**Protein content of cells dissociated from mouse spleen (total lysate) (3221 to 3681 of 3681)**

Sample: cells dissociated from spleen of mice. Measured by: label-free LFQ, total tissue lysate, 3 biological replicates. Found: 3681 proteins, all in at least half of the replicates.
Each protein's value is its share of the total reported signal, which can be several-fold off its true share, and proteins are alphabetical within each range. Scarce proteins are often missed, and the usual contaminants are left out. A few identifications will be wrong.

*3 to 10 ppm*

| gene | protein name |
| --- | --- |
| Aars2 | Alanine--tRNA ligase, mitochondrial |
| Abcb1a | ATP-dependent translocase ABCB1 |
| Abhd11 | sn-1-specific diacylglycerol lipase ABHD11 |
| Afg3l1 | Mitochondrial inner membrane m-AAA protease component AFG3L1 |
| Agpat5 | 1-acyl-sn-glycerol-3-phosphate acyltransferase epsilon |
| Aim2 | Interferon-inducible protein AIM2 |
| Akr1e2 | 1,5-anhydro-D-fructose reductase |
| Aldoc | Fructose-bisphosphate aldolase C |
| Alg1 | Chitobiosyldiphosphodolichol beta-mannosyltransferase |
| Anapc1 | Anaphase-promoting complex subunit 1 |
| Anapc4 | Anaphase-promoting complex subunit 4 |
| Ank1 | Ankyrin-1 |
| Ap3m2 | AP-3 complex subunit mu-2 |
| Arih2 | E3 ubiquitin-protein ligase ARIH2 |
| Asap1 | Arf-GAP with SH3 domain, ANK repeat and PH domain-containing protein 1 |
| Asph | Aspartyl/asparaginyl beta-hydroxylase |
| Atf7ip | Activating transcription factor 7-interacting protein 1 |
| Atl2 | Atlastin-2 |
| Atp2c1 | Calcium-transporting ATPase type 2C member 1 |
| Atp5if1 | ATPase inhibitor, mitochondrial |
| Atxn2 | Ataxin-2 |
| Atxn7l3b | Ataxin-7-like protein 3B |
| Baz1b | Tyrosine-protein kinase BAZ1B |
| Bcl10 | B-cell lymphoma/leukemia 10 |
| Bloc1s3 | Biogenesis of lysosome-related organelles complex 1 subunit 3 |
| Bnip2 | BCL2/adenovirus E1B 19 kDa protein-interacting protein 2 |
| Bod1l | Biorientation of chromosomes in cell division protein 1-like 1 |
| Borcs6 | BLOC-1-related complex subunit 6 |
| Brap | BRCA1-associated protein |
| Brat1 | Integrator complex assembly factor BRAT1 |
| Brd2 | Bromodomain-containing protein 2 |
| Bsdc1 | BSD domain-containing protein 1 |
| Btla | B- and T-lymphocyte attenuator |
| Card19 | Caspase recruitment domain-containing protein 19 |
| Cars2 | Probable cysteine--tRNA ligase, mitochondrial |
| Casc3 | Protein CASC3 |
| Casp9 | Caspase-9 |
| Cbr3 | Carbonyl reductase [NADPH] 3 |
| Ccdc12 | Coiled-coil domain-containing protein 12 |
| Ccdc9 | Coiled-coil domain-containing protein 9 |
| Ccdc90b | Coiled-coil domain-containing protein 90B, mitochondrial |
| Ccdc97 | Coiled-coil domain-containing protein 97 |
| Cd163 | Scavenger receptor cysteine-rich type 1 protein M130 |
| Cd28 | T-cell-specific surface glycoprotein CD28 |
| Cd55 | Complement decay-accelerating factor, GPI-anchored |
| Cd8b | T-cell surface glycoprotein CD8 beta chain |
| Cdh12 | Cadherin-12 |
| Cep170 | Centrosomal protein of 170 kDa |
| Cep97 | Centrosomal protein of 97 kDa |
| Chd4 | Chromodomain-helicase-DNA-binding protein 4 |
| Cherp | Calcium homeostasis endoplasmic reticulum protein |
| Ckap5 | Cytoskeleton-associated protein 5 |
| Cks2 | Cyclin-dependent kinases regulatory subunit 2 |
| Cobll1 | Cordon-bleu protein-like 1 |
| Commd10 | COMM domain-containing protein 10 |
| Commd7 | COMM domain-containing protein 7 |
| Coq5 | 2-methoxy-6-polyprenyl-1,4-benzoquinol methylase, mitochondrial |
| Coq6 | Ubiquinone biosynthesis monooxygenase COQ6, mitochondrial |
| Cox15 | Heme A synthase COX15 |
| Cox17 | Cytochrome c oxidase copper chaperone |
| Cpsf1 | Cleavage and polyadenylation specificity factor subunit 1 |
| Cpsf7 | Cleavage and polyadenylation specificity factor subunit 7 |
| Crebbp | Histone lysine acetyltransferase CREBBP |
| Crtc2 | CREB-regulated transcription coactivator 2 |
| Cryzl1 | Quinone oxidoreductase-like protein 1 |
| Csnk1d | Casein kinase I isoform delta |
| Cstf3 | Cleavage stimulation factor subunit 3 |
| Ctr9 | RNA polymerase-associated protein CTR9 homolog |
| Ctsw | Cathepsin W |
| Cxcr4 | C-X-C chemokine receptor type 4 |
| Cyhr1 | Cysteine and histidine-rich protein 1 |
| Cyp51a1 | Lanosterol 14-alpha demethylase |
| D8Ertd738e | Leydig cell tumor 10 kDa protein homolog |
| Dcaf5 | DDB1- and CUL4-associated factor 5 |
| Dctn3 | Dynactin subunit 3 |
| Dctn5 | Dynactin subunit 5 |
| Dda1 | DET1- and DDB1-associated protein 1 |
| Ddx24 | ATP-dependent RNA helicase DDX24 |
| Ddx55 | ATP-dependent RNA helicase DDX55 |
| Ddx56 | Probable ATP-dependent RNA helicase DDX56 |
| Dek | Protein DEK |
| Dennd10 | DENN domain-containing protein 10 |
| Dennd1b | DENN domain-containing protein 1B |
| Dhx58 | ATP-dependent RNA helicase DHX58 |
| Dkc1 | H/ACA ribonucleoprotein complex subunit DKC1 |
| Dnajb4 | DnaJ homolog subfamily B member 4 |
| Dnajc24 | DnaJ homolog subfamily C member 24 |
| Dok2 | Docking protein 2 |
| Dph1 | 2-(3-amino-3-carboxypropyl)histidine synthase subunit 1 |
| Dpp8 | Dipeptidyl peptidase 8 |
| Dpy19l1 | Protein C-mannosyl-transferase DPY19L1 |
| Dtd2 | D-aminoacyl-tRNA deacylase 2 |
| Dusp3 | Dual specificity protein phosphatase 3 |
| Dync1li2 | Cytoplasmic dynein 1 light intermediate chain 2 |
| Dynlt1 | Dynein light chain Tctex-type 1 |
| Eef1akmt1 | EEF1A lysine methyltransferase 1 |
| Eef2k | Eukaryotic elongation factor 2 kinase |
| Eif1ad | Probable RNA-binding protein EIF1AD |
| Endod1 | Endonuclease domain-containing 1 protein |
| Ensa | Alpha-endosulfine |
| Entpd5 | Ectonucleoside triphosphate diphosphohydrolase 5 |
| Epb42 | Protein 4.2 |
| Epx | Eosinophil peroxidase |
| Ercc4 | DNA repair endonuclease XPF |
| Ergic3 | Endoplasmic reticulum-Golgi intermediate compartment protein 3 |
| Erlec1 | Endoplasmic reticulum lectin 1 |
| Ero1b | ERO1-like protein beta |
| Exoc5 | Exocyst complex component 5 |
| Eya3 | Protein phosphatase EYA3 |
| Fam169b | Protein FAM169B |
| Fam177a1 | Protein FAM177A1 |
| Fam76b | Protein FAM76B |
| Fbxo4 | F-box only protein 4 |
| Fbxo7 | F-box only protein 7 |
| Fcho1 | F-BAR domain only protein 1 |
| Fcrl1 | Fc receptor-like protein 1 |
| Fhip2a | FHF complex subunit HOOK interacting protein 2A |
| Fhl1 | Four and a half LIM domains protein 1 |
| Fnbp4 | Formin-binding protein 4 |
| FRRS1 | Ferric-chelate reductase 1 |
| Fxr2 | RNA-binding protein FXR2 |
| Gabarapl2 | Gamma-aminobutyric acid receptor-associated protein-like 2 |
| Gale | UDP-glucose 4-epimerase |
| Galnt7 | N-acetylgalactosaminyltransferase 7 |
| Gcc1 | GRIP and coiled-coil domain-containing protein 1 |
| Gemin5 | Gem-associated protein 5 |
| Get4 | Golgi to ER traffic protein 4 homolog |
| Ggh | Gamma-glutamyl hydrolase |
| Golga4 | Golgin subfamily A member 4 |
| Gpr183 | G-protein coupled receptor 183 |
| Grcc10 | Protein C10 |
| Grk6 | G protein-coupled receptor kinase 6 |
| Gstz1 | Maleylacetoacetate isomerase |
| H2-T23 | H-2 class I histocompatibility antigen, D-37 alpha chain |
| Hax1 | HCLS1-associated protein X-1 |
| Hdac10 | Polyamine deacetylase HDAC10 |
| Hdac3 | Histone deacetylase 3 |
| Hdac7 | Histone deacetylase 7 |
| Hdac8 | Histone deacetylase 8 |
| Heatr6 | HEAT repeat-containing protein 6 |
| Hook3 | Protein Hook homolog 3 |
| Hspa13 | Heat shock 70 kDa protein 13 |
| Htatsf1 | 17S U2 SnRNP complex component HTATSF1 |
| Igkv12-41 | Immunoglobulin kappa chain variable 12-41 |
| Igkv9-120 | Immunoglobulin kappa chain variable 9-120 |
| Ikzf1 | DNA-binding protein Ikaros |
| Ikzf3 | Zinc finger protein Aiolos |
| Il4i1 | L-amino-acid oxidase |
| Inf2 | Inverted formin-2 |
| Ints9 | Integrator complex subunit 9 |
| Ipo11 | Importin-11 |
| Ipo8 | Importin-8 |
| Itga6 | Integrin alpha-6 |
| Itgb7 | Integrin beta-7 |
| Itk | Tyrosine-protein kinase ITK/TSK |
| Ivns1abp | Influenza virus NS1A-binding protein homolog |
| Kcmf1 | E3 ubiquitin-protein ligase KCMF1 |
| Kif2a | Kinesin-like protein KIF2A |
| Klf13 | Krueppel-like factor 13 |
| Klhl6 | Kelch-like protein 6 |
| Klrb1c/Klrb1b/Klrb1a | Killer cell lectin-like receptor subfamily B member 1C |
| Kpna6 | Importin subunit alpha-7 |
| Lat | Linker for activation of T-cells family member 1 |
| Lgsn | Lengsin |
| Llgl1 | Lethal(2) giant larvae protein homolog 1 |
| Lmf1 | Lipase maturation factor 1 |
| Lmnb2 | Lamin-B2 |
| Lrch3 | DISP complex protein LRCH3 |
| Lrrc20 | Leucine-rich repeat-containing protein 20 |
| Maea | E3 ubiquitin-protein transferase MAEA |
| Map3k3 | Mitogen-activated protein kinase kinase kinase 3 |
| Mapkapk3 | MAP kinase-activated protein kinase 3 |
| Mcl1 | Induced myeloid leukemia cell differentiation protein Mcl-1 homolog |
| Mettl2 | tRNA N(3)-cytidine methyltransferase METTL2 |
| Mgat1 | Alpha-1,3-mannosyl-glycoprotein 2-beta-N-acetylglucosaminyltransferase |
| Mier1 | Mesoderm induction early response protein 1 |
| Mindy2 | Ubiquitin carboxyl-terminal hydrolase MINDY-2 |
| Mios | GATOR2 complex protein MIOS |
| Mipep | Mitochondrial intermediate peptidase |
| Mitd1 | MIT domain-containing protein 1 |
| Mki67 | Proliferation marker protein Ki-67 |
| Mmab | Corrinoid adenosyltransferase MMAB |
| Mospd2 | Motile sperm domain-containing protein 2 |
| Mrfap1 | MORF4 family-associated protein 1 |
| Mrpl14 | Large ribosomal subunit protein uL14m |
| Mrpl16 | Large ribosomal subunit protein uL16m |
| Mrpl19 | Large ribosomal subunit protein bL19m |
| Mrps10 | Small ribosomal subunit protein uS10m |
| Mrps24 | Small ribosomal subunit protein uS3m |
| Msto1 | Protein misato homolog 1 |
| Mtif3 | Translation initiation factor IF-3, mitochondrial |
| Mtmr6 | Phosphatidylinositol-3,5-bisphosphate 3-phosphatase MTMR6 |
| Mtmr9 | Myotubularin-related protein 9 |
| Mtnd4 | NADH-ubiquinone oxidoreductase chain 4 |
| Mvb12a | Multivesicular body subunit 12A |
| Mybbp1a | Myb-binding protein 1A |
| Myd88 | Myeloid differentiation primary response protein MyD88 |
| Naa35 | N-alpha-acetyltransferase 35, NatC auxiliary subunit |
| Naaa | N-acylethanolamine-hydrolyzing acid amidase |
| Nagpa | N-acetylglucosamine-1-phosphodiester alpha-N-acetylglucosaminidase |
| Ncoa2 | Nuclear receptor coactivator 2 |
| Ndufaf1 | Complex I intermediate-associated protein 30, mitochondrial |
| Ndufaf5 | Arginine-hydroxylase NDUFAF5, mitochondrial |
| Ndufaf7 | Protein arginine methyltransferase NDUFAF7, mitochondrial |
| Nfatc3 | Nuclear factor of activated T-cells, cytoplasmic 3 |
| Nop10 | H/ACA ribonucleoprotein complex subunit 3 |
| Npc1 | NPC intracellular cholesterol transporter 1 |
| Nrbf2 | Nuclear receptor-binding factor 2 |
| Nudt4/Nudt11/Nudt10 | Diphosphoinositol polyphosphate phosphohydrolase 2 |
| Numa1 | Nuclear mitotic apparatus protein 1 |
| Nup133 | Nuclear pore complex protein Nup133 |
| Nup214 | Nuclear pore complex protein Nup214 |
| Nup54 | Nuclear pore complex protein Nup54 |
| Nxf1 | Nuclear RNA export factor 1 |
| Nxn | Nucleoredoxin |
| Oxnad1 | Oxidoreductase NAD-binding domain-containing protein 1 |
| Pakap | PALM2-AKAP2 fusion protein |
| Pan2 | PAN2-PAN3 deadenylation complex catalytic subunit Pan2 |
| Papss2 | Bifunctional 3'-phosphoadenosine 5'-phosphosulfate synthase 2 |
| Parp1 | Poly [ADP-ribose] polymerase 1 |
| Parvb | Beta-parvin |
| Paxx | Protein PAXX |
| Pbrm1 | Protein polybromo-1 |
| Pcm1 | Pericentriolar material 1 protein |
| Pdcd11 | Protein RRP5 homolog |
| Pdlim2 | PDZ and LIM domain protein 2 |
| Pds5a | Sister chromatid cohesion protein PDS5 homolog A |
| Pdxdc1 | Pyridoxal-dependent decarboxylase domain-containing protein 1 |
| Pfkfb2 | 6-phosphofructo-2-kinase/fructose-2,6-bisphosphatase 2 |
| Pfkm | ATP-dependent 6-phosphofructokinase, muscle type |
| Pgs1 | CDP-diacylglycerol--glycerol-3-phosphate 3-phosphatidyltransferase, mitochondrial |
| Phykpl | 5-phosphohydroxy-L-lysine phospho-lyase |
| Pigu | GPI-anchor transamidase component PIGU |
| Pip5k1a | Phosphatidylinositol 4-phosphate 5-kinase type-1 alpha |
| Pip5k1c | Phosphatidylinositol 4-phosphate 5-kinase type-1 gamma |
| Pitpnm1 | Membrane-associated phosphatidylinositol transfer protein 1 |
| Pls1 | Plastin-1 |
| Plxnb2 | Plexin-B2 |
| Pnn | Pinin |
| Poldip3 | Polymerase delta-interacting protein 3 |
| Polr1d | DNA-directed RNA polymerases I and III subunit RPAC2 |
| Polr2l | DNA-directed RNA polymerases I, II, and III subunit RPABC5 |
| Ppip5k2 | Inositol hexakisphosphate and diphosphoinositol-pentakisphosphate kinase 2 |
| Ppp1r9b | Neurabin-2 |
| Ppp4r3b | Serine/threonine-protein phosphatase 4 regulatory subunit 3B |
| Prkab1/Prkab2 | 5'-AMP-activated protein kinase subunit beta-1 |
| Prkrip1 | PRKR-interacting protein 1 |
| Prp4k | Serine/threonine-protein kinase PRP4 homolog |
| Psmb5 | Proteasome subunit beta type-5 |
| Pum3 | Pumilio homolog 3 |
| Q8C5K5 | Uncharacterized protein CXorf38 homolog |
| Rab19 | Ras-related protein Rab-19 |
| Rab27b | Ras-related protein Rab-27B |
| Rab2b | Ras-related protein Rab-2B |
| Rab30 | Ras-related protein Rab-30 |
| Rab9a | Ras-related protein Rab-9A |
| Rabl6 | Rab-like protein 6 |
| Rad50 | DNA repair protein RAD50 |
| Rap2b | Ras-related protein Rap-2b |
| Rars2 | Probable arginine--tRNA ligase, mitochondrial |
| Rbm17 | Splicing factor 45 |
| Rbm25 | RNA-binding protein 25 |
| Rbm26 | RNA-binding protein 26 |
| Rbm27 | RNA-binding protein 27 |
| Rbm28 | RNA-binding protein 28 |
| Rchy1 | RING finger and CHY zinc finger domain-containing protein 1 |
| Recql | ATP-dependent DNA helicase Q1 |
| Retreg3 | Reticulophagy regulator 3 |
| Rheb | GTP-binding protein Rheb |
| Rimoc1 | RAB7A-interacting MON1-CCZ1 complex subunit 1 |
| Rmnd5a | E3 ubiquitin-protein ligase RMND5A |
| Rps6kb1 | Ribosomal protein S6 kinase beta-1 |
| Rtn4ip1 | NAD(P)H oxidoreductase RTN4IP1, mitochondrial |
| Rubcn | Run domain Beclin-1-interacting and cysteine-rich domain-containing protein |
| Rxrb/Rxra | Retinoic acid receptor RXR-beta |
| Samsn1 | SAM domain-containing protein SAMSN-1 |
| Sap130 | Histone deacetylase complex subunit SAP130 |
| Sap18 | Histone deacetylase complex subunit SAP18 |
| Saraf | Store-operated calcium entry-associated regulatory factor |
| Satb1 | DNA-binding protein SATB1 |
| Selenoh | Selenoprotein H |
| Serpine2 | Glia-derived nexin |
| Serpinh1 | Serpin H1 |
| Setx | Probable helicase senataxin |
| Sfr1 | Swi5-dependent recombination DNA repair protein 1 homolog |
| Sh2d3c | SH2 domain-containing protein 3C |
| Sigirr | Single Ig IL-1-related receptor |
| Siglec10 | Sialic acid-binding Ig-like lectin 10 |
| Slc12a2 | Solute carrier family 12 member 2 |
| Slc12a7 | Solute carrier family 12 member 7 |
| Slc14a1 | Urea transporter 1 |
| Slc25a45 | Solute carrier family 25 member 45 |
| Slc25a46 | Mitochondrial outer membrane protein SLC25A46 |
| Slc29a1 | Equilibrative nucleoside transporter 1 |
| Slc35a1 | CMP-sialic acid transporter |
| Slc35b2 | Adenosine 3'-phospho 5'-phosphosulfate transporter 1 |
| Slc37a2 | Glucose-6-phosphate exchanger SLC37A2 |
| Slc43a2 | Large neutral amino acids transporter small subunit 4 |
| Sltm | SAFB-like transcription modulator |
| Smad4 | Mothers against decapentaplegic homolog 4 |
| Smarca4 | SWI/SNF-related matrix-associated actin-dependent regulator of chromatin subfamily A member 4 |
| Smarca5 | SWI/SNF-related matrix-associated actin-dependent regulator of chromatin subfamily A member 5 |
| Smarce1 | SWI/SNF-related matrix-associated actin-dependent regulator of chromatin subfamily E member 1 |
| Smc4 | Structural maintenance of chromosomes protein 4 |
| Smchd1 | Structural maintenance of chromosomes flexible hinge domain-containing protein 1 |
| Smg8 | Nonsense-mediated mRNA decay factor SMG8 |
| Smpd2 | Sphingomyelin phosphodiesterase 2 |
| Smyd3 | Histone-lysine N-methyltransferase SMYD3 |
| Snca | Alpha-synuclein |
| Son | Protein SON |
| Sphk2 | Sphingosine kinase 2 |
| Spns1 | Protein spinster homolog 1 |
| Sppl2a | Signal peptide peptidase-like 2A |
| Srsf9 | Serine/arginine-rich splicing factor 9 |
| Ssh1 | Protein phosphatase Slingshot homolog 1 |
| Ssna1 | Microtubule nucleation factor SSNA1 |
| Stam2 | Signal transducing adapter molecule 2 |
| Stambp | STAM-binding protein |
| Stat2 | Signal transducer and activator of transcription 2 |
| Steep1 | STING ER exit protein |
| Stk11ip | Serine/threonine-protein kinase 11-interacting protein |
| Stx8 | Syntaxin-8 |
| Sugp1 | SURP and G-patch domain-containing protein 1 |
| Sumf2 | Inactive C-alpha-formylglycine-generating enzyme 2 |
| Sumo3 | Small ubiquitin-related modifier 3 |
| Syne2 | Nesprin-2 |
| Taf7 | Transcription initiation factor TFIID subunit 7 |
| Tatdn1 | Deoxyribonuclease TATDN1 |
| Tbcc | Tubulin-specific chaperone C |
| Tbck | TBC domain-containing protein kinase-like protein |
| Tbl1x | F-box-like/WD repeat-containing protein TBL1X |
| Tcf7 | Transcription factor 7 |
| Tcof1 | Treacle protein |
| Tdp1 | Tyrosyl-DNA phosphodiesterase 1 |
| Tdrp | Testis development-related protein |
| Tex10 | Testis-expressed protein 10 |
| Tex264 | Testis-expressed protein 264 homolog |
| Tgfb1 | Transforming growth factor beta-1 proprotein |
| Thap11 | THAP domain-containing protein 11 |
| Thrap3 | Thyroid hormone receptor-associated protein 3 |
| Thyn1 | Thymocyte nuclear protein 1 |
| Tjp1 | Tight junction protein 1 |
| Tm9sf1 | Transmembrane 9 superfamily member 1 |
| Tma7 | Translation machinery-associated protein 7 |
| Tmem106b | Transmembrane protein 106B |
| Tmem160 | Transmembrane protein 160 |
| Tmem63a | Mechanosensitive cation channel TMEM63A |
| Tmem9b | Transmembrane protein 9B |
| Tmlhe | Trimethyllysine dioxygenase, mitochondrial |
| Tmx2 | Thioredoxin-related transmembrane protein 2 |
| Tnip1 | TNFAIP3-interacting protein 1 |
| Tor1aip2 | Torsin-1A-interacting protein 2 |
| Trappc2l | Trafficking protein particle complex subunit 2-like protein |
| Ttc1 | Tetratricopeptide repeat protein 1 |
| Ttc5 | Tetratricopeptide repeat protein 5 |
| Ttc9c | Tetratricopeptide repeat protein 9C |
| Tubgcp2 | Gamma-tubulin complex component 2 |
| Tubgcp3 | Gamma-tubulin complex component 3 |
| Ubap2 | Ubiquitin-associated protein 2 |
| Ubash3a | Ubiquitin-associated and SH3 domain-containing protein A |
| Ube2r2 | Ubiquitin-conjugating enzyme E2 R2 |
| Ubr2 | E3 ubiquitin-protein ligase UBR2 |
| Ubxn4 | UBX domain-containing protein 4 |
| Ufsp2 | Ufm1-specific protease 2 |
| Unk | RING finger protein unkempt homolog |
| Uqcc1 | Ubiquinol-cytochrome c reductase complex assembly factor 1 |
| Uros | Uroporphyrinogen-III synthase |
| Use1 | Vesicle transport protein USE1 |
| Vamp4 | Vesicle-associated membrane protein 4 |
| Vps13a | Intermembrane lipid transfer protein VPS13A |
| Vps33a | Vacuolar protein sorting-associated protein 33A |
| Vps37b | Vacuolar protein sorting-associated protein 37B |
| Vps50 | Syndetin |
| Vps51 | Vacuolar protein sorting-associated protein 51 homolog |
| Vps53 | Vacuolar protein sorting-associated protein 53 homolog |
| Wac | WW domain-containing adapter protein with coiled-coil |
| Wdhd1 | WD repeat and HMG-box DNA-binding protein 1 |
| Xpo6 | Exportin-6 |
| Xrcc1 | DNA repair protein XRCC1 |
| Yars2 | Tyrosine--tRNA ligase, mitochondrial |
| Yipf3 | Protein YIPF3 |
| Yipf5 | Protein YIPF5 |
| Yju2 | Splicing factor YJU2 |
| Ypel5 | Protein yippee-like 5 |
| Zc3h11a | Zinc finger CCCH domain-containing protein 11A |
| Zc3h14 | Zinc finger CCCH domain-containing protein 14 |
| Zc3h4 | Zinc finger CCCH domain-containing protein 4 |
| Zdhhc13 | Palmitoyltransferase ZDHHC13 |
| Zfand1 | AN1-type zinc finger protein 1 |
| Zfx | Zinc finger X-chromosomal protein |
| Zmat2 | Zinc finger matrin-type protein 2 |
| Zmiz1 | Zinc finger MIZ domain-containing protein 1 |
| Znf593 | Zinc finger protein 593 |
| Znf598 | E3 ubiquitin-protein ligase ZNF598 |
| Znfx1 | NFX1-type zinc finger-containing protein 1 |

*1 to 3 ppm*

| gene | name |
| --- | --- |
| Cdc73 | Parafibromin |
| Cggbp1 | CGG triplet repeat-binding protein 1 |
| Coa6 | Cytochrome c oxidase assembly factor 6 homolog |
| Cog1 | Conserved oligomeric Golgi complex subunit 1 |
| Ctcf | Transcriptional repressor CTCF |
| Custos | Protein CUSTOS |
| Cux1 | Homeobox protein cut-like 1 |
| Ddx27 | Probable ATP-dependent RNA helicase DDX27 |
| Dhx8 | ATP-dependent RNA helicase DHX8 |
| Dmtn | Dematin |
| Dnmt1 | DNA (cytosine-5)-methyltransferase 1 |
| Gsta4 | Glutathione S-transferase A4 |
| Gtf3c1 | General transcription factor 3C polypeptide 1 |
| Gtpbp4 | GTP-binding protein 4 |
| H1-1 | Histone H1.1 |
| H1-4 | Histone H1.4 |
| H1-5 | Histone H1.5 |
| H2ac20/Hist2h2aa1 | Histone H2A type 2-C |
| Ifngr1 | Interferon gamma receptor 1 |
| Ik | Protein Red |
| Itgb1bp1 | Integrin beta-1-binding protein 1 |
| Khnyn | Protein KHNYN |
| Lef1 | Lymphoid enhancer-binding factor 1 |
| Lig3 | DNA ligase 3 |
| Macroh2a2 | Core histone macro-H2A.2 |
| Maf1 | Repressor of RNA polymerase III transcription MAF1 homolog |
| Map7d1 | MAP7 domain-containing protein 1 |
| Maz | Myc-associated zinc finger protein |
| Mndal | Myeloid cell nuclear differentiation antigen-like protein |
| Nat10 | RNA cytidine acetyltransferase |
| Ncbp3 | Nuclear cap-binding protein subunit 3 |
| Paf1 | RNA polymerase II-associated factor 1 homolog |
| Pdia5 | Protein disulfide-isomerase A5 |
| Prpf38b | Pre-mRNA-splicing factor 38B |
| Prpf4 | U4/U6 small nuclear ribonucleoprotein Prp4 |
| Prpf6 | Pre-mRNA-processing factor 6 |
| Rbm15 | RNA-binding protein 15 |
| Rbm5 | RNA-binding protein 5 |
| Slc25a51 | Mitochondrial nicotinamide adenine dinucleotide transporter SLC25A51 |
| Smc3 | Structural maintenance of chromosomes protein 3 |
| Spta1 | Spectrin alpha chain, erythrocytic 1 |
| Sptb | Spectrin beta chain, erythrocytic |
| Srrm2 | Serine/arginine repetitive matrix protein 2 |
| Srsf5 | Serine/arginine-rich splicing factor 5 |
| Srsf6 | Serine/arginine-rich splicing factor 6 |
| Svil | Supervillin |
| Tfip11 | Tuftelin-interacting protein 11 |
| Top1 | DNA topoisomerase 1 |
| Top2a | DNA topoisomerase 2-alpha |
| Top2b | DNA topoisomerase 2-beta |
| Trappc9 | Trafficking protein particle complex subunit 9 |
| Trim12a | Tripartite motif-containing protein 12A |
| Trir | Telomerase RNA component interacting RNase |
| Txnl4a | Thioredoxin-like protein 4A |
| Zfand2b | AN1-type zinc finger protein 2B |

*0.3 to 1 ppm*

| symbol | name |
| --- | --- |
| Cox7b | Cytochrome c oxidase subunit 7B, mitochondrial |
| Epb41l5 | Band 4.1-like protein 5 |
| Fn1 | Fibronectin |
| Hp1bp3 | Heterochromatin protein 1-binding protein 3 |
| Kif4 | Chromosome-associated kinesin KIF4 |
| Phf6 | PHD finger protein 6 |
| Rai14 | Ankycorbin |
| Smarcc2 | SWI/SNF complex subunit SMARCC2 |
| Stag2 | Cohesin subunit SA-2 |
| Ubtf | Nucleolar transcription factor 1 |

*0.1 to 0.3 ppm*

| gene name | description |
| --- | --- |
| Myh6 | Myosin-6 |